Title: Cytochrome c-2 (Cyt-c-p) in Drosophila melanogaster

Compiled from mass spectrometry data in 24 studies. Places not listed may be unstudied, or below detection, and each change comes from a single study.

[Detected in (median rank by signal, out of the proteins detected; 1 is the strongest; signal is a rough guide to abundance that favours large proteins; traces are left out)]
- head; no. 110 of 4600 (4 studies, 28 to 140)
- whole body; no. 92 of 2500 (4 studies, 13 to 210)
- prepupa; no. 240 of 6900 (1 study)
- flight muscle; no. 180 of 2200 (1 study)
- larva; no. 280 of 5100 (2 studies, 210 to 350)
- testis; no. 380 of 5700 (1 study)
- S2 cells (Drosophila melanogaster with Cricket paralysis virus); no. 260 of 750 (2 studies, 49 to 470)
- midgut; no. 420 of 1400 (3 studies, 280 to 680)
- male accessory gland; no. 470 of 1500 (1 study)
- embryo; no. 530 of 1600 (1 study)
- S2 cells; no. 490 of 1400 (1 study)
- female reproductive tract; no. 570 of 1700 (1 study)
- S2R+ cells; no. 1000 of 4200 (1 study)
- preblastoderm embryo extract; no. 1400 of 2500 (1 study)

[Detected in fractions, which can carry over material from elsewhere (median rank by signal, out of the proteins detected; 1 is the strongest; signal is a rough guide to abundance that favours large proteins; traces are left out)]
- brain, mitochondria; no. 55 of 2000 (1 study)
- L2-4 cells, soluble nuclear extract; no. 160 of 3800 (1 study)
- L2-4 cells, cytoplasm; no. 310 of 3300 (1 study)
- L2-4 cells, chromatin; no. 380 of 3400 (1 study)
- L2-4 cells, final pellet; no. 380 of 3300 (1 study)
- L2-4 cells, membranes; no. 440 of 3900 (1 study)
- S2 cells, lipid droplets; no. 870 of 4100 (1 study)

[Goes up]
- whole Drosophila melanogaster flies; Acetobacter recolonization vs germ-free: 1.6x (n=3)

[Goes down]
- indirect flight muscles of adult Drosophila melanogaster; salm knockdown vs wild type: 2.5x (n=2)

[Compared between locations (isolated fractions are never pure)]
- Drosophila melanogaster; jump muscle vs flight muscle: 4.8x lower (n=2)